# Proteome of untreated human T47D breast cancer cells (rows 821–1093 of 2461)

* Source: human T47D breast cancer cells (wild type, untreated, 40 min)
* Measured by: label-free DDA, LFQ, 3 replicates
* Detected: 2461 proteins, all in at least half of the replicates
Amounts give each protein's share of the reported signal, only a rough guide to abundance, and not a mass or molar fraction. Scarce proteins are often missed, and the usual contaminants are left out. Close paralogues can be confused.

* RFC5 Replication factor C subunit 5 [P40937] — 0.017%
* RMDN3 Regulator of microtubule dynamics protein 3 [Q96TC7] — 0.017%
* TBCA Tubulin-specific chaperone A [O75347] — 0.017%
* ARL1 ADP-ribosylation factor-like protein 1 [P40616] — 0.017%
* SRSF2 Serine/arginine-rich splicing factor 2 [Q01130] — 0.016%
* BCAP31 B-cell receptor-associated protein 31 [P51572] — 0.016%
* RHOC Rho-related GTP-binding protein RhoC [P08134] — 0.016%
* RRP12 RRP12-like protein [Q5JTH9] — 0.016%
* PSMB6 Proteasome subunit beta type-6 [P28072] — 0.016%
* UQCRB Cytochrome b-c1 complex subunit 7 [P14927] — 0.016%
* PDXK Pyridoxal kinase [O00764] — 0.016%
* ESD S-formylglutathione hydrolase [P10768] — 0.016%
* GFUS GDP-L-fucose synthase [Q13630] — 0.016%
* LNPEP Leucyl-cystinyl aminopeptidase [Q9UIQ6] — 0.016%
* LMAN1 Protein ERGIC-53 [P49257] — 0.016%
* IDE Insulin-degrading enzyme [P14735] — 0.016%
* IPO7 Importin-7 [O95373] — 0.016%
* CSDE1 Cold shock domain-containing protein E1 [O75534] — 0.016%
* GSTK1 Glutathione S-transferase kappa 1 [Q9Y2Q3] — 0.016%
* IDH3A Isocitrate dehydrogenase [NAD] subunit alpha, mitochondrial [P50213] — 0.016%
* ARF6 ADP-ribosylation factor 6 [P62330] — 0.016%
* BRIX1 Ribosome biogenesis protein BRX1 homolog [Q8TDN6] — 0.016%
* LRBA Lipopolysaccharide-responsive and beige-like anchor protein [P50851] — 0.016%
* MCM6 DNA replication licensing factor MCM6 [Q14566] — 0.016%
* TARDBP TAR DNA-binding protein 43 [Q13148] — 0.016%
* ARFGEF1 Brefeldin A-inhibited guanine nucleotide-exchange protein 1 [Q9Y6D6] — 0.016%
* ATP5MJ ATP synthase F(0) complex subunit j, mitochondrial [P56378] — 0.016%
* GSTZ1 maleylacetoacetate isomerase [G3V5T0] — 0.016%
* DDAH2 Putative hydrolase DDAH2 [O95865] — 0.016%
* SACM1L Phosphatidylinositol-3-phosphatase SAC1 [Q9NTJ5] — 0.016%
* SUCLG1 Succinate--CoA ligase [ADP/GDP-forming] subunit alpha, mitochondrial [P53597] — 0.016%
* PFKM ATP-dependent 6-phosphofructokinase, muscle type [P08237] — 0.016%
* TSFM Elongation factor Ts, mitochondrial [P43897] — 0.016%
* ABCF1 ATP-binding cassette sub-family F member 1 [Q8NE71] — 0.016%
* NAMPT Nicotinamide phosphoribosyltransferase [P43490] — 0.016%
* UFM1 Ubiquitin-fold modifier 1 [P61960] — 0.016%
* PABPC4 Polyadenylate-binding protein 4 [Q13310] — 0.016%
* MON2 Protein MON2 homolog [Q7Z3U7] — 0.016%
* PCYT1A Choline-phosphate cytidylyltransferase A [P49585] — 0.016%
* GSTT2B/GSTT2 Glutathione S-transferase theta-2B [P0CG30] — 0.016%
* CAPN2 Calpain-2 catalytic subunit [P17655] — 0.015%
* SRSF9 Serine/arginine-rich splicing factor 9 [Q13242] — 0.015%
* SCFD1 Sec1 family domain-containing protein 1 [Q8WVM8] — 0.015%
* RALA Ras-related protein Ral-A [P11233] — 0.015%
* PRPS2 Ribose-phosphate pyrophosphokinase 2 [P11908] — 0.015%
* SCRN1 Secernin-1 [Q12765] — 0.015%
* SSRP1 FACT complex subunit SSRP1 [Q08945] — 0.015%
* PSMD7 26S proteasome non-ATPase regulatory subunit 7 [P51665] — 0.015%
* DEK Protein DEK [P35659] — 0.015%
* SEL1L Protein sel-1 homolog 1 [Q9UBV2] — 0.015%
* SRSF6 Serine/arginine-rich splicing factor 6 [Q13247] — 0.015%
* FDPS Farnesyl pyrophosphate synthase [P14324] — 0.015%
* TM9SF3 Transmembrane 9 superfamily member 3 [Q9HD45] — 0.015%
* ACOT9 Acyl-coenzyme A thioesterase 9, mitochondrial [Q9Y305] — 0.015%
* CDC37 Hsp90 co-chaperone Cdc37 [Q16543] — 0.015%
* SERPINB6 Serpin B6 [P35237] — 0.015%
* MCCC1 Methylcrotonoyl-CoA carboxylase subunit alpha, mitochondrial [Q96RQ3] — 0.015%
* MRE11 Double-strand break repair protein MRE11 [P49959] — 0.015%
* S100A1 Protein S100-A1 [P23297] — 0.015%
* COX5B Cytochrome c oxidase subunit 5B, mitochondrial [P10606] — 0.015%
* GBA1 Lysosomal acid glucosylceramidase [P04062] — 0.015%
* BTF3L4 Transcription factor BTF3 homolog 4 [Q96K17] — 0.015%
* ANXA11 Annexin A11 [P50995] — 0.015%
* NDUFAB1 Acyl carrier protein, mitochondrial [O14561] — 0.015%
* CTPS2 CTP synthase 2 [Q9NRF8] — 0.015%
* SF1 Splicing factor 1 [Q15637] — 0.015%
* SPTBN1 Spectrin beta chain, non-erythrocytic 1 [Q01082] — 0.015%
* GNB2 Guanine nucleotide-binding protein G(I)/G(S)/G(T) subunit beta-2 [P62879] — 0.015%
* MYL12A/MYL12B Myosin regulatory light chain 12A [P19105] — 0.015%
* TPD52 Tumor protein D52 [P55327] — 0.015%
* RSL1D1 Ribosomal L1 domain-containing protein 1 [O76021] — 0.015%
* STARD10 START domain-containing protein 10 [Q9Y365] — 0.015%
* LETM1 Mitochondrial proton/calcium exchanger protein [O95202] — 0.015%
* DAP3 Small ribosomal subunit protein mS29 [P51398] — 0.015%
* LSM2 U6 snRNA-associated Sm-like protein LSm2 [Q9Y333] — 0.015%
* CRIP2 Cysteine-rich protein 2 [P52943] — 0.015%
* SRSF10 Serine/arginine-rich splicing factor 10 [O75494] — 0.014%
* COPS2 COP9 signalosome complex subunit 2 [P61201] — 0.014%
* EIF5 Eukaryotic translation initiation factor 5 [P55010] — 0.014%
* ATP5PF ATP synthase peripheral stalk subunit F6, mitochondrial [P18859] — 0.014%
* MRPL41 Large ribosomal subunit protein mL41 [Q8IXM3] — 0.014%
* RBM14 RNA-binding protein 14 [Q96PK6] — 0.014%
* SPINT1 Kunitz-type protease inhibitor 1 [O43278] — 0.014%
* TBRG4 FAST kinase domain-containing protein 4 [Q969Z0] — 0.014%
* SAE1 SUMO-activating enzyme subunit 1 [Q9UBE0] — 0.014%
* PSPH Phosphoserine phosphatase [P78330] — 0.014%
* RECQL ATP-dependent DNA helicase Q1 [P46063] — 0.014%
* TMEM126A Transmembrane protein 126A [Q9H061] — 0.014%
* PTGES2 Prostaglandin E synthase 2 [Q9H7Z7] — 0.014%
* GPD1L Glycerol-3-phosphate dehydrogenase 1-like protein [Q8N335] — 0.014%
* TOP2A DNA topoisomerase 2-alpha [P11388] — 0.014%
* CHORDC1 Cysteine and histidine-rich domain-containing protein 1 [Q9UHD1] — 0.014%
* EIF2S2 Eukaryotic translation initiation factor 2 subunit 2 [P20042] — 0.014%
* NASP Nuclear autoantigenic sperm protein [P49321] — 0.014%
* EIF4B Eukaryotic translation initiation factor 4B [P23588] — 0.014%
* RAB21 Ras-related protein Rab-21 [Q9UL25] — 0.014%
* PRMT1 Protein arginine N-methyltransferase 1 [Q99873] — 0.014%
* EIF3D Eukaryotic translation initiation factor 3 subunit D [O15371] — 0.014%
* NIT2 Omega-amidase NIT2 [Q9NQR4] — 0.014%
* IDI1 Isopentenyl-diphosphate Delta-isomerase 1 [Q13907] — 0.014%
* FUBP3 Far upstream element-binding protein 3 [Q96I24] — 0.014%
* UBR4 E3 ubiquitin-protein ligase UBR4 [Q5T4S7] — 0.014%
* ACAD9 Complex I assembly factor ACAD9, mitochondrial [Q9H845] — 0.014%
* UMPS Uridine 5'-monophosphate synthase [P11172] — 0.014%
* CNN2 Calponin-2 [Q99439] — 0.014%
* ECI2 Enoyl-CoA delta isomerase 2 [O75521] — 0.014%
* CBX5 Chromobox protein homolog 5 [P45973] — 0.014%
* FIS1 Mitochondrial fission 1 protein [Q9Y3D6] — 0.014%
* GPS1 COP9 signalosome complex subunit 1 [Q13098] — 0.014%
* CCAR2 Cell cycle and apoptosis regulator protein 2 [Q8N163] — 0.014%
* XPOT Exportin-T [O43592] — 0.014%
* RANGAP1 Ran GTPase-activating protein 1 [P46060] — 0.014%
* SARNP SAP domain-containing ribonucleoprotein [P82979] — 0.014%
* NAP1L4 Nucleosome assembly protein 1-like 4 [Q99733] — 0.014%
* EIF4E Eukaryotic translation initiation factor 4E [P06730] — 0.014%
* S100A13 Protein S100-A13 [Q99584] — 0.014%
* NUP155 Nuclear pore complex protein Nup155 [O75694] — 0.014%
* GET3 ATPase GET3 [O43681] — 0.014%
* PPT1 Palmitoyl-protein thioesterase 1 [P50897] — 0.014%
* DNAJB11 DnaJ homolog subfamily B member 11 [Q9UBS4] — 0.014%
* MAPK1 Mitogen-activated protein kinase 1 [P28482] — 0.014%
* TXNL1 Thioredoxin-like protein 1 [O43396] — 0.014%
* FLII Protein flightless-1 homolog [Q13045] — 0.014%
* ANXA4 Annexin A4 [P09525] — 0.014%
* RBM39 RNA-binding protein 39 [Q14498] — 0.014%
* DCTN1 Dynactin subunit 1 [Q14203] — 0.014%
* HAT1 Histone acetyltransferase type B catalytic subunit [O14929] — 0.013%
* PITRM1 Presequence protease, mitochondrial [Q5JRX3] — 0.013%
* NAT10 RNA cytidine acetyltransferase [Q9H0A0] — 0.013%
* MRPS22 Small ribosomal subunit protein mS22 [P82650] — 0.013%
* CTNNBL1 Beta-catenin-like protein 1 [Q8WYA6] — 0.013%
* PPP2CA/PPP2CB Serine/threonine-protein phosphatase 2A catalytic subunit alpha isoform [P67775] — 0.013%
* GALNT2 Polypeptide N-acetylgalactosaminyltransferase 2 [Q10471] — 0.013%
* PRMT5 Protein arginine N-methyltransferase 5 [O14744] — 0.013%
* HMGCL Hydroxymethylglutaryl-CoA lyase, mitochondrial [P35914] — 0.013%
* TRMT10C tRNA methyltransferase 10 homolog C [Q7L0Y3] — 0.013%
* UBE2L3 Ubiquitin-conjugating enzyme E2 L3 [P68036] — 0.013%
* ECPAS Proteasome adapter and scaffold protein ECM29 [Q5VYK3] — 0.013%
* XPO5 Exportin-5 [Q9HAV4] — 0.013%
* CBX1 Chromobox protein homolog 1 [P83916] — 0.013%
* EIF1 Eukaryotic translation initiation factor 1 [P41567] — 0.013%
* SUPT16H FACT complex subunit SPT16 [Q9Y5B9] — 0.013%
* DARS2 Aspartate--tRNA ligase, mitochondrial [Q6PI48] — 0.013%
* ERP44 Endoplasmic reticulum resident protein 44 [Q9BS26] — 0.013%
* OXSR1 Serine/threonine-protein kinase OSR1 [O95747] — 0.013%
* BOLA2 BolA-like protein 2 [Q9H3K6] — 0.013%
* COPS5 COP9 signalosome complex subunit 5 [Q92905] — 0.013%
* PTPN11 Tyrosine-protein phosphatase non-receptor type 11 [Q06124] — 0.013%
* ELOC Elongin-C [Q15369] — 0.013%
* SEPTIN11 Septin-11 [Q9NVA2] — 0.013%
* TACSTD2 Tumor-associated calcium signal transducer 2 [P09758] — 0.013%
* ABCE1 ATP-binding cassette sub-family E member 1 [P61221] — 0.013%
* GLG1 Golgi apparatus protein 1 [Q92896] — 0.013%
* PSPC1 Paraspeckle component 1 [Q8WXF1] — 0.013%
* DYNLRB1 Dynein light chain roadblock-type 1 [Q9NP97] — 0.013%
* MMAB Corrinoid adenosyltransferase MMAB [Q96EY8] — 0.013%
* NUP107 Nuclear pore complex protein Nup107 [P57740] — 0.013%
* TNKS1BP1 182 kDa tankyrase-1-binding protein [Q9C0C2] — 0.013%
* AK6 Adenylate kinase isoenzyme 6 [Q9Y3D8] — 0.013%
* USO1 General vesicular transport factor p115 [O60763] — 0.013%
* APEX1 DNA repair nuclease/redox regulator APEX1 [P27695] — 0.013%
* POGLUT3 Protein O-glucosyltransferase 3 [Q7Z4H8] — 0.013%
* DERA Deoxyribose-phosphate aldolase [Q9Y315] — 0.013%
* ACO1 Cytoplasmic aconitate hydratase [P21399] — 0.013%
* TPM1 Tropomyosin alpha-1 chain [P09493] — 0.013%
* ALDH4A1 Delta-1-pyrroline-5-carboxylate dehydrogenase, mitochondrial [P30038] — 0.013%
* SPTBN2 Spectrin beta chain, non-erythrocytic 2 [O15020] — 0.013%
* MPP7 MAGUK p55 subfamily member 7 [Q5T2T1] — 0.013%
* CRYZ Quinone oxidoreductase [Q08257] — 0.013%
* ATP6V1B2 V-type proton ATPase subunit B, brain isoform [P21281] — 0.013%
* RAP1B/RAP1BL Ras-related protein Rap-1b [P61224] — 0.013%
* SNX1 Sorting nexin-1 [Q13596] — 0.013%
* GNAS Guanine nucleotide-binding protein G(s) subunit alpha isoforms short [P63092] — 0.013%
* AHCYL1 S-adenosylhomocysteine hydrolase-like protein 1 [O43865] — 0.013%
* SF3A3 Splicing factor 3A subunit 3 [Q12874] — 0.013%
* NUP93 Nuclear pore complex protein Nup93 [Q8N1F7] — 0.013%
* EEA1 Early endosome antigen 1 [Q15075] — 0.013%
* C11orf54 Ester hydrolase C11orf54 [Q9H0W9] — 0.012%
* MIPEP Mitochondrial intermediate peptidase [Q99797] — 0.012%
* TIMM44 Mitochondrial import inner membrane translocase subunit TIM44 [O43615] — 0.012%
* MAPT Microtubule-associated protein tau [P10636] — 0.012%
* ALDH5A1 Succinate-semialdehyde dehydrogenase, mitochondrial [P51649] — 0.012%
* MMS19 MMS19 nucleotide excision repair protein homolog [Q96T76] — 0.012%
* SEC13 Protein SEC13 homolog [P55735] — 0.012%
* UPF1 Regulator of nonsense transcripts 1 [Q92900] — 0.012%
* AIMP1 Aminoacyl tRNA synthase complex-interacting multifunctional protein 1 [Q12904] — 0.012%
* SORD Sorbitol dehydrogenase [Q00796] — 0.012%
* ERGIC1 Endoplasmic reticulum-Golgi intermediate compartment protein 1 [Q969X5] — 0.012%
* HMGN2 Non-histone chromosomal protein HMG-17 [P05204] — 0.012%
* PRKAR2A cAMP-dependent protein kinase type II-alpha regulatory subunit [P13861] — 0.012%
* CMPK1 UMP-CMP kinase [P30085] — 0.012%
* TPD52L1 Tumor protein D53 [Q16890] — 0.012%
* S100A16 Protein S100-A16 [Q96FQ6] — 0.012%
* CCDC6 Coiled-coil domain-containing protein 6 [Q16204] — 0.012%
* SART3 Spliceosome associated factor 3, U4/U6 recycling protein [Q15020] — 0.012%
* CLIC3 Chloride intracellular channel protein 3 [O95833] — 0.012%
* GTPBP4 GTP-binding protein 4 [Q9BZE4] — 0.012%
* HMGB2 High mobility group protein B2 [P26583] — 0.012%
* PFDN6 Prefoldin subunit 6 [O15212] — 0.012%
* PSAT1 Phosphoserine aminotransferase [Q9Y617] — 0.012%
* TMED4 Transmembrane emp24 domain-containing protein 4 [Q7Z7H5] — 0.012%
* MYO6 Unconventional myosin-VI [Q9UM54] — 0.012%
* RABEP1 Rab GTPase-binding effector protein 1 [Q15276] — 0.012%
* VPS4B Vacuolar protein sorting-associated protein 4B [O75351] — 0.012%
* ABCF3 ATP-binding cassette sub-family F member 3 [Q9NUQ8] — 0.012%
* VAPB Vesicle-associated membrane protein-associated protein B/C [O95292] — 0.012%
* GALK1 Galactokinase [P51570] — 0.012%
* DNPH1 5-hydroxymethyl-dUMP N-hydrolase [O43598] — 0.012%
* RCN1 Reticulocalbin-1 [Q15293] — 0.012%
* VBP1 Prefoldin subunit 3 [P61758] — 0.012%
* CHMP1A Charged multivesicular body protein 1a [Q9HD42] — 0.012%
* TBL1XR1 F-box-like/WD repeat-containing protein TBL1XR1 [Q9BZK7] — 0.012%
* USP9X/USP9Y Ubiquitin carboxyl-terminal hydrolase 9X [Q93008] — 0.012%
* CAPG Macrophage-capping protein [P40121] — 0.012%
* TFG Protein TFG [Q92734] — 0.012%
* UNC45A Protein unc-45 homolog A [Q9H3U1] — 0.012%
* NOP58 Nucleolar protein 58 [Q9Y2X3] — 0.012%
* SLIRP SRA stem-loop-interacting RNA-binding protein, mitochondrial [Q9GZT3] — 0.012%
* SMU1 WD40 repeat-containing protein SMU1 [Q2TAY7] — 0.012%
* STXBP2 Syntaxin-binding protein 2 [Q15833] — 0.012%
* TRIP13 Pachytene checkpoint protein 2 homolog [Q15645] — 0.012%
* ACTL6A Actin-like protein 6A [O96019] — 0.012%
* PFDN5 Prefoldin subunit 5 [Q99471] — 0.012%
* TIPRL TIP41-like protein [O75663] — 0.012%
* NRDC Nardilysin [O43847] — 0.012%
* GBF1 Golgi-specific brefeldin A-resistance guanine nucleotide exchange factor 1 [Q92538] — 0.012%
* RO60 RNA-binding protein RO60 [P10155] — 0.012%
* PPM1G Protein phosphatase 1G [O15355] — 0.011%
* KYAT3 Kynurenine--oxoglutarate transaminase 3 [Q6YP21] — 0.011%
* CRKL Crk-like protein [P46109] — 0.011%
* RAD50 DNA repair protein RAD50 [Q92878] — 0.011%
* DCPS m7GpppX diphosphatase [Q96C86] — 0.011%
* NUCB1 Nucleobindin-1 [Q02818] — 0.011%
* TOMM22 Mitochondrial import receptor subunit TOM22 homolog [Q9NS69] — 0.011%
* SFXN1 Sideroflexin-1 [Q9H9B4] — 0.011%
* PRPSAP2 Phosphoribosyl pyrophosphate synthase-associated protein 2 [O60256] — 0.011%
* CAPZA2 F-actin-capping protein subunit alpha-2 [P47755] — 0.011%
* ARL8B ADP-ribosylation factor-like protein 8B [Q9NVJ2] — 0.011%
* SEC63 Translocation protein SEC63 homolog [Q9UGP8] — 0.011%
* MYH14 Myosin-14 [Q7Z406] — 0.011%
* SNX6 Sorting nexin-6 [Q9UNH7] — 0.011%
* COX6B1 Cytochrome c oxidase subunit 6B1 [P14854] — 0.011%
* CDC5L Cell division cycle 5-like protein [Q99459] — 0.011%
* HSBP1 Heat shock factor-binding protein 1 [O75506] — 0.011%
* PPP6R3 Serine/threonine-protein phosphatase 6 regulatory subunit 3 [Q5H9R7] — 0.011%
* MRPL13 Large ribosomal subunit protein uL13m [Q9BYD1] — 0.011%
* CUL4A Cullin-4A [Q13619] — 0.011%
* SRPRA Signal recognition particle receptor subunit alpha [P08240] — 0.011%
* NDUFS1 NADH-ubiquinone oxidoreductase 75 kDa subunit, mitochondrial [P28331] — 0.011%
* STAU1 Double-stranded RNA-binding protein Staufen homolog 1 [O95793] — 0.011%
* CSNK1A1 Casein kinase I isoform alpha [P48729] — 0.011%
* CCDC47 PAT complex subunit CCDC47 [Q96A33] — 0.011%
* CA12 Carbonic anhydrase 12 [O43570] — 0.011%
* HPRT1 Hypoxanthine-guanine phosphoribosyltransferase [P00492] — 0.011%
* MYDGF Myeloid-derived growth factor [Q969H8] — 0.011%
* YWHAH 14-3-3 protein eta [Q04917] — 0.011%
* CUL5 Cullin-5 [Q93034] — 0.011%
* UQCRFS1/UQCRFS1P1 Cytochrome b-c1 complex subunit Rieske, mitochondrial [P47985] — 0.011%
* LGALS3BP Galectin-3-binding protein [Q08380] — 0.011%
* ACY1 Aminoacylase-1 [Q03154] — 0.011%
* VAPA Vesicle-associated membrane protein-associated protein A [Q9P0L0] — 0.011%
* ANP32E Acidic leucine-rich nuclear phosphoprotein 32 family member E [Q9BTT0] — 0.011%
* SUCLA2 Succinate--CoA ligase [ADP-forming] subunit beta, mitochondrial [Q9P2R7] — 0.011%
* ACOX1 Peroxisomal acyl-coenzyme A oxidase 1 [Q15067] — 0.011%
* ACACA Acetyl-CoA carboxylase 1 [Q13085] — 0.011%
* DYNC1LI1 Cytoplasmic dynein 1 light intermediate chain 1 [Q9Y6G9] — 0.011%
* YKT6 Synaptobrevin homolog YKT6 [O15498] — 0.011%
* ANP32B Acidic leucine-rich nuclear phosphoprotein 32 family member B [Q92688] — 0.011%
* NDUFA10 NADH dehydrogenase [ubiquinone] 1 alpha subcomplex subunit 10, mitochondrial [O95299] — 0.011%
* RPS27L Ribosomal protein eS27-like [Q71UM5] — 0.011%
* UFL1 E3 UFM1-protein ligase 1 [O94874] — 0.011%
* CORO1C Coronin-1C [Q9ULV4] — 0.011%
* GRPEL1 GrpE protein homolog 1, mitochondrial [Q9HAV7] — 0.011%